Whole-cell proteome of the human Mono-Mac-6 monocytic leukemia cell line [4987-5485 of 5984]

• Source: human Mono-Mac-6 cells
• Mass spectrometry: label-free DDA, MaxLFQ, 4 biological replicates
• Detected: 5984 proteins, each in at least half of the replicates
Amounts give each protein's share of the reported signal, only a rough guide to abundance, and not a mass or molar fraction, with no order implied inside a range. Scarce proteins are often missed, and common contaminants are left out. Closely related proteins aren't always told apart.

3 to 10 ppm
• A6NP81
• AAMDC – Mth938 domain-containing protein
• ABL1 – Tyrosine-protein kinase ABL1
• ACAD8 – Isobutyryl-CoA dehydrogenase, mitochondrial
• ACTR5 – Actin-related protein 5
• ADAM9 – Disintegrin and metalloproteinase domain-containing protein 9
• ADCY9 – Adenylate cyclase type 9
• ADPRH – ADP-ribosylhydrolase ARH1
• AFF1 – AF4/FMR2 family member 1
• AFG1L – AFG1-like ATPase
• AGAP2 – Arf-GAP with GTPase, ANK repeat and PH domain-containing protein 2
• AGPAT1 – 1-acyl-sn-glycerol-3-phosphate acyltransferase alpha
• AGTPBP1 – Cytosolic carboxypeptidase 1
• AHCYL2 – Adenosylhomocysteinase 3
• AIF1L – Allograft inflammatory factor 1-like
• AIFM2 – Ferroptosis suppressor protein 1
• AIG1 – Androgen-induced gene 1 protein
• ALDH5A1 – Succinate-semialdehyde dehydrogenase, mitochondrial
• ALG9 – Alpha-1,2-mannosyltransferase ALG9
• ALKBH3 – Alpha-ketoglutarate-dependent dioxygenase alkB homolog 3
• ALKBH4 – Alpha-ketoglutarate-dependent dioxygenase alkB homolog 4
• ANKRD13D – Ankyrin repeat domain-containing protein 13D
• ANKRD52 – Serine/threonine-protein phosphatase 6 regulatory ankyrin repeat subunit C
• ANKZF1 – tRNA endonuclease ANKZF1
• AP1S1 – AP-1 complex subunit sigma-1A
• APOO – MICOS complex subunit MIC26
• ARAP3 – Arf-GAP with Rho-GAP domain, ANK repeat and PH domain-containing protein 3
• ARFRP1 – ADP-ribosylation factor-related protein 1
• ARHGAP11A – Rho GTPase-activating protein 11A
• ARHGAP26 – Rho GTPase-activating protein 26
• ARHGAP27 – Rho GTPase-activating protein 27
• ARHGEF10 – Rho guanine nucleotide exchange factor 10
• ARID3B – AT-rich interactive domain-containing protein 3B
• ATAD5 – ATPase family AAA domain-containing protein 5
• ATF7 – Cyclic AMP-dependent transcription factor ATF-7
• ATF7IP – Activating transcription factor 7-interacting protein 1
• ATP9B – Probable phospholipid-transporting ATPase IIB
• ATPAF1 – ATP synthase mitochondrial F1 complex assembly factor 1
• ATXN3 – Ataxin-3
• ATXN7L3B – Ataxin-7-like protein 3B
• B3GLCT – Beta-1,3-glucosyltransferase
• BAIAP2 – BAR/IMD domain-containing adapter protein 2
• BAK1 – Bcl-2 homologous antagonist/killer
• BAZ2B – Bromodomain adjacent to zinc finger domain protein 2B
• BCL10 – B-cell lymphoma/leukemia 10
• BEND3 – BEN domain-containing protein 3
• BIRC5 – Baculoviral IAP repeat-containing protein 5
• BLOC1S6 – Biogenesis of lysosome-related organelles complex 1 subunit 6
• BLTP3B – Bridge-like lipid transfer protein family member 3B
• BMP2K – BMP-2-inducible protein kinase
• BOLA1 – BolA-like protein 1
• BORCS5 – BLOC-1-related complex subunit 5
• BORCS6 – BLOC-1-related complex subunit 6
• BPHL – Serine hydrolase BPHL
• BRD1 – Bromodomain-containing protein 1
• BRMS1 – Breast cancer metastasis-suppressor 1
• C12orf57 – Protein C10
• C15orf40 – UPF0235 protein C15orf40
• C17orf75 – Protein Njmu-R1
• C19orf47 – Uncharacterized protein C19orf47
• CAAP1 – Caspase activity and apoptosis inhibitor 1
• CACUL1 – CDK2-associated and cullin domain-containing protein 1
• CAMSAP2 – Calmodulin-regulated spectrin-associated protein 2
• CASK – Peripheral plasma membrane protein CASK
• CASP10 – Caspase-10
• CBL – E3 ubiquitin-protein ligase CBL
• CCDC117 – Coiled-coil domain-containing protein 117
• CCDC59 – Thyroid transcription factor 1-associated protein 26
• CCDC91 – Coiled-coil domain-containing protein 91
• CCNDBP1 – Cyclin-D1-binding protein 1
• CCNL2 – Cyclin-L2
• CDC37L1 – Hsp90 co-chaperone Cdc37-like 1
• CDC42EP3 – Cdc42 effector protein 3
• CDCA5 – Sororin
• CDKN2AIPNL – CDKN2AIP N-terminal-like protein
• CEBPB – CCAAT/enhancer-binding protein beta
• CENPH – Centromere protein H
• CENPU – Centromere protein U
• CEP135 – Centrosomal protein of 135 kDa
• CHAC2 – Glutathione-specific gamma-glutamylcyclotransferase 2
• CHSY1 – Chondroitin sulfate synthase 1
• CIR1 – Corepressor interacting with RBPJ 1
• CIT – Citron Rho-interacting kinase
• CKAP2L – Cytoskeleton-associated protein 2-like
• CLN5 – Bis(monoacylglycero)phosphate synthase CLN5
• CLSPN – Claspin
• CLYBL – Citramalyl-CoA lyase, mitochondrial
• CMC2 – COX assembly mitochondrial protein 2 homolog
• CNOT6L – CCR4-NOT transcription complex subunit 6-like
• CNST – Consortin
• COG8 – Conserved oligomeric Golgi complex subunit 8
• COMMD3 – COMM domain-containing protein 3
• COMMD7 – COMM domain-containing protein 7
• CORO2A – Coronin-2A
• COX18 – Cytochrome c oxidase assembly protein COX18, mitochondrial
• COX19 – Cytochrome c oxidase assembly protein COX19
• COX7A2L – Cytochrome c oxidase subunit 7A2-like, mitochondrial
• COX8A – Cytochrome c oxidase subunit 8A, mitochondrial
• CRBN – Protein cereblon
• CRCP – DNA-directed RNA polymerase III subunit RPC9
• CRYL1 – Lambda-crystallin homolog
• CTBS – Di-N-acetylchitobiase
• CTNNAL1 – Alpha-catulin
• CTU2 – Cytoplasmic tRNA 2-thiolation protein 2
• CXCR4 – C-X-C chemokine receptor type 4
• CYTH1 – Cytohesin-1
• DAB2 – Disabled homolog 2
• DAPK3 – Death-associated protein kinase 3
• DCAKD – Dephospho-CoA kinase domain-containing protein
• DDX11 – ATP-dependent DNA helicase DDX11
• DENND1A – DENN domain-containing protein 1A
• DENND1C – DENN domain-containing protein 1C
• DENND4C – DENN domain-containing protein 4C
• DERPC – Decreased expression in renal and prostate cancer protein
• DGCR8 – Microprocessor complex subunit DGCR8
• DHRS7B – Dehydrogenase/reductase SDR family member 7B
• DHX35 – Probable ATP-dependent RNA helicase DHX35
• DHX40 – Probable ATP-dependent RNA helicase DHX40
• DHX57 – Putative ATP-dependent RNA helicase DHX57
• DIS3L – DIS3-like exonuclease 1
• DMAC2L – ATP synthase subunit s, mitochondrial
• DNAJB14 – DnaJ homolog subfamily B member 14
• DNM1 – Dynamin-1
• DOP1A – Protein DOP1A
• ECT2 – Protein ECT2
• EHBP1 – EH domain-binding protein 1
• EHD3 – EH domain-containing protein 3
• EIF1AX – Eukaryotic translation initiation factor 1A, X-chromosomal
• ELF2 – ETS-related transcription factor Elf-2
• ELP5 – Elongator complex protein 5
• EOGT – EGF domain-specific O-linked N-acetylglucosamine transferase
• EPHX2 – Bifunctional epoxide hydrolase 2
• EPM2AIP1 – EPM2A-interacting protein 1
• ERCC6L – DNA excision repair protein ERCC-6-like
• EXTL2 – Exostosin-like 2
• FAM111A – Serine protease FAM111A
• FAM120B – Constitutive coactivator of peroxisome proliferator-activated receptor gamma
• FAM133B/FAM133A – Protein FAM133B
• FAM241A – Uncharacterized protein FAM241A
• FARS2 – Phenylalanine--tRNA ligase, mitochondrial
• FBXL12 – F-box/LRR-repeat protein 12
• FBXL18 – F-box/LRR-repeat protein 18
• FBXL6 – F-box/LRR-repeat protein 6
• FBXO3 – F-box only protein 3
• FBXO7 – F-box only protein 7
• FCF1 – rRNA-processing protein FCF1 homolog
• FECH – Ferrochelatase, mitochondrial
• FMNL2 – Formin-like protein 2
• FN3K – Fructosamine-3-kinase
• FPGS – Folylpolyglutamate synthase, mitochondrial
• FRMPD3 – FERM and PDZ domain-containing protein 3
• FSAF1 – 40S small subunit processome assembly factor 1
• FUT4 – Alpha-(1,3)-fucosyltransferase 4
• FUT7 – Alpha-(1,3)-fucosyltransferase 7
• FXYD5 – FXYD domain-containing ion transport regulator 5
• G6PC3 – Glucose-6-phosphatase 3
• GAS7 – Growth arrest-specific protein 7
• GCC1 – GRIP and coiled-coil domain-containing protein 1
• GFER – FAD-linked sulfhydryl oxidase ALR
• GINS2 – DNA replication complex GINS protein PSF2
• GMEB1 – Glucocorticoid modulatory element-binding protein 1
• GNA11 – Guanine nucleotide-binding protein subunit alpha-11
• GNB1L – Guanine nucleotide-binding protein subunit beta-like protein 1
• GPATCH1 – G patch domain-containing protein 1
• GPR108 – Protein GPR108
• GSE1 – Genetic suppressor element 1
• GSTM1 – Glutathione S-transferase Mu 1
• GTF3C6 – General transcription factor 3C polypeptide 6
• GTPBP6 – Putative GTP-binding protein 6
• H1-0 – Histone H1.0
• HAUS3 – HAUS augmin-like complex subunit 3
• HDAC7 – Histone deacetylase 7
• HLCS – Biotin--protein ligase
• HMOX1 – Heme oxygenase 1
• HPDL – 4-hydroxyphenylpyruvate dioxygenase-like protein
• HRC – Sarcoplasmic reticulum histidine-rich calcium-binding protein
• HSH2D – Hematopoietic SH2 domain-containing protein
• HSP90AB4P – Putative heat shock protein HSP 90-beta 4
• HUS1 – Checkpoint protein HUS1
• ICMT – Protein-S-isoprenylcysteine O-methyltransferase
• IGFBP2 – Insulin-like growth factor-binding protein 2
• IL1RN – Interleukin-1 receptor antagonist protein
• INPP4A – Inositol polyphosphate-4-phosphatase type I A
• IQGAP3 – Ras GTPase-activating-like protein IQGAP3
• IRF2BPL – Probable E3 ubiquitin-protein ligase IRF2BPL
• ISOC2 – Isochorismatase domain-containing protein 2
• ITPRID2 – Protein ITPRID2
• KALRN – Kalirin
• KANSL3 – KAT8 regulatory NSL complex subunit 3
• KAT2A – Histone acetyltransferase KAT2A
• KAT5 – Histone acetyltransferase KAT5
• KCTD15 – BTB/POZ domain-containing protein KCTD15
• KDM3A – Lysine-specific demethylase 3A
• KLF13 – Krueppel-like factor 13
• KLF16 – Krueppel-like factor 16
• KLHDC4 – Kelch domain-containing protein 4
• KRTCAP2 – Dolichyl-diphosphooligosaccharide--protein glycosyltransferase subunit KCP2
• KYAT1 – Kynurenine--oxoglutarate transaminase 1
• L3MBTL3 – Lethal(3)malignant brain tumor-like protein 3
• LATS1 – Serine/threonine-protein kinase LATS1
• LDLR – Low-density lipoprotein receptor
• LENG1 – Leukocyte receptor cluster member 1
• LENG8 – Leukocyte receptor cluster member 8
• LETMD1 – LETM1 domain-containing protein 1
• LILRA2 – Leukocyte immunoglobulin-like receptor subfamily A member 2
• LMF2 – Lipase maturation factor 2
• LRCH1 – Leucine-rich repeat and calponin homology domain-containing protein 1
• LRRC41 – Leucine-rich repeat-containing protein 41
• LYRM4 – LYR motif-containing protein 4
• MACO1 – Macoilin
• MAN1A2 – Mannosyl-oligosaccharide 1,2-alpha-mannosidase IB
• MAN2A2 – Alpha-mannosidase 2x
• MAP2K6 – Dual specificity mitogen-activated protein kinase kinase 6
• MAP3K4 – Mitogen-activated protein kinase kinase kinase 4
• MAP4K2 – Mitogen-activated protein kinase kinase kinase kinase 2
• MAPK8/MAPK10 – Mitogen-activated protein kinase 8
• MAPK9 – Mitogen-activated protein kinase 9
• MAU2 – MAU2 chromatid cohesion factor homolog
• MBIP – MAP3K12-binding inhibitory protein 1
• MBLAC2 – Acyl-coenzyme A thioesterase MBLAC2
• MCAT – Malonyl-CoA-acyl carrier protein transacylase, mitochondrial
• MCEE – Methylmalonyl-CoA epimerase, mitochondrial
• MCRIP2 – MAPK regulated corepressor interacting protein 2
• MED10 – Mediator of RNA polymerase II transcription subunit 10
• MED22 – Mediator of RNA polymerase II transcription subunit 22
• MED9 – Mediator of RNA polymerase II transcription subunit 9
• MGAT5 – Alpha-1,6-mannosylglycoprotein 6-beta-N-acetylglucosaminyltransferase A
• MGME1 – Mitochondrial genome maintenance exonuclease 1
• MIB1 – E3 ubiquitin-protein ligase MIB1
• MKNK1 – MAP kinase-interacting serine/threonine-protein kinase 1
• MMGT1 – ER membrane protein complex subunit 5
• MMRN1 – Multimerin-1
• MOB2 – MOB kinase activator 2
• MOB3A – MOB kinase activator 3A
• MOCS3 – Adenylyltransferase and sulfurtransferase MOCS3
• MRPL33 – Large ribosomal subunit protein bL33m
• MRPL35 – Large ribosomal subunit protein bL35m
• MSL1 – Male-specific lethal 1 homolog
• MTFR1L – Mitochondrial fission regulator 1-like
• MTHFS – 5-formyltetrahydrofolate cyclo-ligase
• MTMR1 – Phosphatidylinositol-3-phosphate phosphatase MTMR1
• MTMR9 – Myotubularin-related protein 9
• MYO1E – Unconventional myosin-Ie
• N4BP1 – NEDD4-binding protein 1
• NAA16 – N-alpha-acetyltransferase 16, NatA auxiliary subunit
• NAA30 – N-alpha-acetyltransferase 30
• NAA38 – N-alpha-acetyltransferase 38, NatC auxiliary subunit
• NAAA – N-acylethanolamine-hydrolyzing acid amidase
• NAGLU – Alpha-N-acetylglucosaminidase
• NARF – Nuclear prelamin A recognition factor
• NAT14 – Probable N-acetyltransferase 14
• NCBP2AS2 – Protein NCBP2AS2
• NCK2 – Cytoplasmic protein NCK2
• NCOA2 – Nuclear receptor coactivator 2
• NCOA4 – Nuclear receptor coactivator 4
• NCOA6 – Nuclear receptor coactivator 6
• NEDD1 – Protein NEDD1
• NEIL3 – Endonuclease 8-like 3
• NEK6 – Serine/threonine-protein kinase Nek6
• NEMP1 – Nuclear envelope integral membrane protein 1
• NEPRO – Nucleolus and neural progenitor protein
• NF2 – Merlin
• NFKBIA – NF-kappa-B inhibitor alpha
• NFXL1 – NF-X1-type zinc finger protein NFXL1
• NHEJ1 – Non-homologous end-joining factor 1
• NIBAN1 – Protein Niban 1
• NKIRAS2 – NF-kappa-B inhibitor-interacting Ras-like protein 2
• NME6 – Nucleoside diphosphate kinase 6
• NMNAT3 – Nicotinamide/nicotinic acid mononucleotide adenylyltransferase 3
• NOPCHAP1 – NOP protein chaperone 1
• NOTCH2 – Neurogenic locus notch homolog protein 2
• NPEPL1 – Probable aminopeptidase NPEPL1
• NR2C2 – Nuclear receptor subfamily 2 group C member 2
• NRAS – GTPase NRas
• NRROS – Transforming growth factor beta activator LRRC33
• NSL1 – Kinetochore-associated protein NSL1 homolog
• NSMAF – Protein FAN
• NSMCE1 – Non-structural maintenance of chromosomes element 1 homolog
• NSMCE4A – Non-structural maintenance of chromosomes element 4 homolog A
• NUDT14 – Uridine diphosphate glucose pyrophosphatase NUDT14
• NUDT3 – Diphosphoinositol polyphosphate phosphohydrolase 1
• NUDT8 – Mitochondrial coenzyme A diphosphatase NUDT8
• NXN – Nucleoredoxin
• NXT2 – NTF2-related export protein 2
• OCRL – Inositol polyphosphate 5-phosphatase OCRL
• OMA1 – Metalloendopeptidase OMA1, mitochondrial
• ORC1 – Origin recognition complex subunit 1
• ORC6 – Origin recognition complex subunit 6
• ORMDL2 – ORM1-like protein 2
• OTUD5 – OTU domain-containing protein 5
• PACS1 – Phosphofurin acidic cluster sorting protein 1
• PAK4 – Serine/threonine-protein kinase PAK 4
• PANK2 – Pantothenate kinase 2, mitochondrial
• PARG – Poly(ADP-ribose) glycohydrolase
• PARP10 – Protein mono-ADP-ribosyltransferase PARP10
• PCBD2 – Pterin-4-alpha-carbinolamine dehydratase 2
• PCTP – Phosphatidylcholine transfer protein
• PDCL – Phosducin-like protein
• PDE3B – cGMP-inhibited 3',5'-cyclic phosphodiesterase 3B
• PDE6D – Retinal rod rhodopsin-sensitive cGMP 3',5'-cyclic phosphodiesterase subunit delta
• PEX5 – Peroxisomal targeting signal 1 receptor
• PGS1 – CDP-diacylglycerol--glycerol-3-phosphate 3-phosphatidyltransferase, mitochondrial
• PHACTR2 – Phosphatase and actin regulator 2
• PHACTR3 – Phosphatase and actin regulator 3
• PHF23 – PHD finger protein 23
• PHYH – Phytanoyl-CoA dioxygenase, peroxisomal
• PIAS4 – E3 SUMO-protein ligase PIAS4
• PIBF1 – Progesterone-induced-blocking factor 1
• PISD – Phosphatidylserine decarboxylase proenzyme, mitochondrial
• PKN2 – Serine/threonine-protein kinase N2
• PLA2G15 – Lysosomal phospholipase A and acyltransferase
• PLEKHA2 – Pleckstrin homology domain-containing family A member 2
• PNPLA2 – Patatin-like phospholipase domain-containing protein 2
• POFUT2 – GDP-fucose protein O-fucosyltransferase 2
• POGK – Pogo transposable element with KRAB domain
• POLE2 – DNA polymerase epsilon subunit 2
• POLR2K – DNA-directed RNA polymerases I, II, and III subunit RPABC4
• POLR3F – DNA-directed RNA polymerase III subunit RPC6
• POMK – Protein O-mannose kinase
• POP4 – Ribonuclease P protein subunit p29
• POP7 – Ribonuclease P protein subunit p20
• PPOX – Protoporphyrinogen oxidase
• PRKAR1B – cAMP-dependent protein kinase type I-beta regulatory subunit
• PRMT7 – Protein arginine N-methyltransferase 7
• PRORP – Mitochondrial ribonuclease P catalytic subunit
• PRPF18 – Pre-mRNA-splicing factor 18
• PRR12 – Proline-rich protein 12
• PRUNE1 – Exopolyphosphatase PRUNE1
• PSMG4 – Proteasome assembly chaperone 4
• PTDSS2 – Phosphatidylserine synthase 2
• PTGFRN – Prostaglandin F2 receptor negative regulator
• PTMS – Parathymosin
• PTPMT1 – Phosphatidylglycerophosphatase and protein-tyrosine phosphatase 1
• PUS7L – Pseudouridylate synthase PUS7L
• RAB24 – Ras-related protein Rab-24
• RAB29 – Ras-related protein Rab-7L1
• RAB2B – Ras-related protein Rab-2B
• RAB33A – Ras-related protein Rab-33A
• RAB33B – Ras-related protein Rab-33B
• RAD51C – DNA repair protein RAD51 homolog 3
• RAD54L2 – Helicase ARIP4
• RANBP10 – Ran-binding protein 10
• RARS2 – Probable arginine--tRNA ligase, mitochondrial
• RBMX2 – RNA-binding motif protein, X-linked 2
• RECQL4 – ATP-dependent DNA helicase Q4
• RETREG3 – Reticulophagy regulator 3
• RILP – Rab-interacting lysosomal protein
• RIN3 – Ras and Rab interactor 3
• RIOK3 – Serine/threonine-protein kinase RIO3
• RIOX2 – Ribosomal oxygenase 2
• RNASEH1 – Ribonuclease H1
• RNF138 – E3 ubiquitin-protein ligase RNF138
• RNF169 – E3 ubiquitin-protein ligase RNF169
• RNF220 – E3 ubiquitin-protein ligase RNF220
• RP9 – Retinitis pigmentosa 9 protein
• RPAP2 – Putative RNA polymerase II subunit B1 CTD phosphatase RPAP2
• RPP14 – Ribonuclease P protein subunit p14
• RPP25 – Ribonuclease P protein subunit p25
• RPP25L – Ribonuclease P protein subunit p25-like protein
• RPS6KA4 – Ribosomal protein S6 kinase alpha-4
• RYBP – RING1 and YY1-binding protein
• SATB2 – DNA-binding protein SATB2
• SBF1 – Myotubularin-related protein 5
• SDHAF2 – Succinate dehydrogenase assembly factor 2, mitochondrial
• SDHD – Succinate dehydrogenase [ubiquinone] cytochrome b small subunit, mitochondrial
• SDR39U1 – Epimerase family protein SDR39U1
• SEMA4A – Semaphorin-4A
• SENP1 – Sentrin-specific protease 1
• SENP3 – Sentrin-specific protease 3
• SENP7 – Sentrin-specific protease 7
• SERINC3 – Serine incorporator 3
• SESN1 – Sestrin-1
• SFXN2 – Sideroflexin-2
• SGK3 – Serine/threonine-protein kinase Sgk3
• SGPL1 – Sphingosine-1-phosphate lyase 1
• SH3PXD2B – SH3 and PX domain-containing protein 2B
• SHCBP1 – SHC SH2 domain-binding protein 1
• SIL1 – Nucleotide exchange factor SIL1
• SINHCAF – SIN3-HDAC complex-associated factor
• SKP2 – S-phase kinase-associated protein 2
• SLC12A2 – Solute carrier family 12 member 2
• SLC12A9 – Solute carrier family 12 member 9
• SLC16A7 – Monocarboxylate transporter 2
• SLC1A3 – Excitatory amino acid transporter 1
• SLC25A10 – Mitochondrial dicarboxylate carrier
• SLC25A32 – Solute carrier family 25 member 32
• SLC25A4 – ADP/ATP translocase 1
• SLC30A6 – Zinc transporter 6
• SLC30A9 – Proton-coupled zinc antiporter SLC30A9, mitochondrial
• SLC35F2 – Solute carrier family 35 member F2
• SLC35F6 – Solute carrier family 35 member F6
• SLC39A6 – Zinc transporter ZIP6
• SLC67A1 – Solute carrier family 67 member A1
• SLC9A1 – Sodium/hydrogen exchanger 1
• SLCO4C1 – Solute carrier organic anion transporter family member 4C1
• SMAD1 – Mothers against decapentaplegic homolog 1
• SMARCAL1 – SWI/SNF-related matrix-associated actin-dependent regulator of chromatin subfamily A-like protein 1
• SMDT1 – Essential MCU regulator, mitochondrial
• SMIM15 – Small integral membrane protein 15
• SMIM20 – Small integral membrane protein 20
• SNRNP27 – U4/U6.U5 small nuclear ribonucleoprotein 27 kDa protein
• SNX15 – Sorting nexin-15
• SNX4 – Sorting nexin-4
• SPINDOC – Spindlin interactor and repressor of chromatin-binding protein
• SPPL2B – Signal peptide peptidase-like 2B
• SPRYD4 – SPRY domain-containing protein 4
• SREK1IP1 – Protein SREK1IP1
• SRXN1 – Sulfiredoxin-1
• SSBP3 – Single-stranded DNA-binding protein 3
• ST14 – Suppressor of tumorigenicity 14 protein
• STEAP3 – Metalloreductase STEAP3
• STK3 – Serine/threonine-protein kinase 3
• STX10 – Syntaxin-10
• SUDS3 – Sin3 histone deacetylase corepressor complex component SDS3
• SURF2 – Surfeit locus protein 2
• TAPT1 – Transmembrane anterior posterior transformation protein 1 homolog
• TBC1D1 – TBC1 domain family member 1
• TBP/TBPL2 – TATA-box-binding protein
• TBPL1 – TATA box-binding protein-like 1
• TCEAL4 – Transcription elongation factor A protein-like 4
• TENT5A – Terminal nucleotidyltransferase 5A
• THAP12 – 52 kDa repressor of the inhibitor of the protein kinase
• TIGAR – Fructose-2,6-bisphosphatase TIGAR
• TIMM10B – Mitochondrial import inner membrane translocase subunit Tim10 B
• TLE4 – Transducin-like enhancer protein 4
• TLK1 – Serine/threonine-protein kinase tousled-like 1
• TM7SF3 – Transmembrane 7 superfamily member 3
• TMEM160 – Transmembrane protein 160
• TMEM161B – Transmembrane protein 161B
• TMEM164 – Transmembrane protein 164
• TMEM230 – Transmembrane protein 230
• TMEM245 – Transmembrane protein 245
• TMEM59 – Transmembrane protein 59
• TNFRSF1B – Tumor necrosis factor receptor superfamily member 1B
• TNRC6B – Trinucleotide repeat-containing gene 6B protein
• TOMM40L – Mitochondrial import receptor subunit TOM40B
• TOMM6 – Mitochondrial import receptor subunit TOM6 homolog
• TOP3A – DNA topoisomerase 3-alpha
• TRADD – Tumor necrosis factor receptor type 1-associated DEATH domain protein
• TRAF6 – TNF receptor-associated factor 6
• TRIM22 – E3 ubiquitin-protein ligase TRIM22
• TRIM38 – E3 ubiquitin-protein ligase TRIM38
• TRIP10 – Cdc42-interacting protein 4
• TRMT10A – tRNA methyltransferase 10 homolog A
• TRNAU1AP – tRNA selenocysteine 1-associated protein 1
• TRPS1 – Zinc finger transcription factor Trps1
• TSEN15 – tRNA-splicing endonuclease subunit Sen15
• TSEN2 – tRNA-splicing endonuclease subunit Sen2
• TSTD1 – Thiosulfate:glutathione sulfurtransferase
• TTC19 – Tetratricopeptide repeat protein 19, mitochondrial
• TTC7A – Tetratricopeptide repeat protein 7A
• TWSG1 – Twisted gastrulation protein homolog 1
• TXNDC15 – Thioredoxin domain-containing protein 15
• TYW1/TYW1B – S-adenosyl-L-methionine-dependent tRNA 4-demethylwyosine synthase TYW1
• UBE2B – Ubiquitin-conjugating enzyme E2 B
• UBIAD1 – UbiA prenyltransferase domain-containing protein 1
• UCKL1 – Uridine-cytidine kinase-like 1
• UQCC4 – Ubiquinol-cytochrome c reductase complex assembly factor 4
• UXS1 – UDP-glucuronic acid decarboxylase 1
• VAMP4 – Vesicle-associated membrane protein 4
• VGLL4 – Transcription cofactor vestigial-like protein 4
• VLDLR – Very low-density lipoprotein receptor
• VPS37B – Vacuolar protein sorting-associated protein 37B
• VWA5A – von Willebrand factor A domain-containing protein 5A
• WASF1 – Actin-binding protein WASF1
• WBP4 – WW domain-binding protein 4
• WDR37 – WD repeat-containing protein 37
• WDR41 – WD repeat-containing protein 41
• WDR73 – Integrator complex assembly factor WDR73
• WDR81 – WD repeat-containing protein 81
• WDR83 – WD repeat domain-containing protein 83
• WEE1 – Wee1-like protein kinase
• XYLB – Xylulose kinase
• YIF1A – Protein YIF1A
• YIF1B – Protein YIF1B
• YIPF3 – Protein YIPF3
• YIPF6 – Protein YIPF6
• YY1AP1 – YY1-associated protein 1
• ZBTB2 – Zinc finger and BTB domain-containing protein 2
• ZBTB8OS – Protein archease
• ZC3H7B – Zinc finger CCCH domain-containing protein 7B
• ZC3H8 – Zinc finger CCCH domain-containing protein 8
• ZDHHC13 – Palmitoyltransferase ZDHHC13
• ZDHHC20 – Palmitoyltransferase ZDHHC20
• ZDHHC3 – Palmitoyltransferase ZDHHC3
• ZFAND2B – AN1-type zinc finger protein 2B
• ZFC3H1 – Zinc finger C3H1 domain-containing protein
• ZFPL1 – Zinc finger protein-like 1
• ZFYVE1 – Zinc finger FYVE domain-containing protein 1
• ZFYVE19 – Abscission/NoCut checkpoint regulator
• ZNF384 – Zinc finger protein 384
• ZNF503 – Zinc finger protein 503
• ZNF629 – Zinc finger protein 629
• ZNF644 – Zinc finger protein 644
• ZNF668 – Zinc finger protein 668
• ZNF687 – Zinc finger protein 687
• ZNF761 – Zinc finger protein 761
• ZNF800 – Zinc finger protein 800
• ZNFX1 – NFX1-type zinc finger-containing protein 1